== BMP 16:0_16:0 ==

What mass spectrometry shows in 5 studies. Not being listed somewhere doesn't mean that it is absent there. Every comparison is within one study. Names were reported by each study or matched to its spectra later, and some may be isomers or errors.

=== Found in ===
• HEK293 cells (Homo sapiens): 1 study
• blood plasma (Homo sapiens): 1 study
• HT-1080 cells (Homo sapiens): 1 study
• feces (Mus musculus): 1 study
• lung (Mus musculus): 1 study
• lung (Mus musculus with Mycobacterium tuberculosis): 1 study

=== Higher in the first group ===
• blood plasma of adult humans | ME/CFS vs healthy controls | 1.5-fold (n=39)